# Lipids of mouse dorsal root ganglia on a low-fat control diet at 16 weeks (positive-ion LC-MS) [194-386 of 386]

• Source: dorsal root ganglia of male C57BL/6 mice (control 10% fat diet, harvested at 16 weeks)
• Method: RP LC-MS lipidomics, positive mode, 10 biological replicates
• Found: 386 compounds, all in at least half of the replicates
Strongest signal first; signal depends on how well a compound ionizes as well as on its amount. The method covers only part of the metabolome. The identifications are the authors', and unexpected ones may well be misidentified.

• TG 56:8
• TG 51:1
• PE 17:0
• CE 22:6
• DG 32:0
• SM 44:0
• TG 42:1
• TG 53:4
• SM 39:0
• TG 58:6
• DG 40:6
• TG 42:0
• PE 35:2
• PC 38:8
• PC 36:5
• DG 34:0
• TG 49:3
• LPC 20:0
• PE 23:4
• TG 49:0
• PC 44:5
• DG 38:1
• TG 53:5
• TG 53:0
• PE 37:4
• PC 34:5
• TG 51:4
• PE 32:0
• DG 40:5
• PE P-36:5
• PC 32:2
• LPC 20:2
• PE 39:6
• TG 58:5
• DG 34:3
• PC 36:6
• TG 56:1
• LPE 20:1
• DG 40:7
• TG 53:1
• PC 38:5
• SM 37:2
• MG 18:1
• MG 18:0
• PE 33:0
• DG 42:10
• PC 38:4
• PC 40:2
• TG 54:8
• PC 42:6
• PE 44:2
• LPC 24:1
• TG 58:3
• PE 33:1
• LPE 22:5
• TG 58:9
• DG 36:0
• PC 40:10
• CE 18:2
• PC 39:4
• LPC 23:0
• TG 60:12
• LPE 18:2
• TG 55:2
• DG 40:2
• TG 58:4
• PC 46:6
• LPC 22:4
• LPE 16:1
• SM 34:0
• CE 22:4
• TG 40:0
• LPE 20:0
• LPC 15:0
• LPC 25:0
• DG 41:1
• DG 30:0
• PC 40:8
• DG 30:1
• DG 35:1
• CE 20:4
• TG 60:10
• PC 30:1
• LPE 22:1
• PC 44:4
• LPE 24:0
• LPC 14:0
• CE 22:5
• PE 32:2
• PE 17:1
• TG 53:6
• PE 37:5
• PE 19:2
• SM 32:0
• SM 35:2
• TG 56:9
• PC 28:0
• DG 44:1
• PS 42:1
• TG 58:2
• LPC 26:1
• LPC 22:1
• PC 40:7
• PC 42:10
• TG 60:8
• SM 41:4
• TG 58:10
• PC 44:6
• TG 52:7
• CE 20:3
• TG 60:7
• TG 60:11
• PS 44:10
• PS 38:5
• LPC 20:5
• DG 42:4
• PE P-30:0
• DG 30:2
• LPE 22:0
• TG 62:12
• SM 40:4
• PE 21:1
• PC 41:4
• DG 44:2
• PC 36:7
• CE 18:1
• SM 30:1
• LPE 20:3
• DG 36:5
• DG 37:1
• TG 51:5
• LPC P-20:0
• LPE 24:4
• TG 58:1
• DG 34:1
• TG 55:6
• SM 32:2
• PE 23:1
• LPE 24:1
• LPC 18:3
• PE 36:0
• DG 34:4
• LPC 17:1
• DG 35:2
• DG 43:1
• DG 38:0
• DG 32:3
• TG 62:13
• LPE 17:0
• TG 55:1
• DG 38:7
• DG 33:0
• TG 57:2
• PC 40:6
• TG 56:0
• PE 25:4
• DG 40:8
• LPE 19:0
• TG 62:8
• TG 57:7
• DG 31:0
• TG 57:3
• SM 38:4
• PE 18:1
• LPC 21:0
• LPE 20:5
• LPC 26:2
• DG 33:1
• TG 58:11
• PC 42:9
• TG 56:10
• PC P-44:4
• SM 31:1
• CE 18:3
• LPC 22:5
• CE 16:1
• TG 57:1
• SM 30:0
• TG 60:13
• CE 18:0
• DG 35:3
• CE 20:5
• PC 40:9
• TG 58:12
• CE 16:0
• TG 64:16
• CE 17:1
• SM 33:2
• TG 62:14
• TG 52:2
• TG 64:15
• TG 60:14
• TG 62:1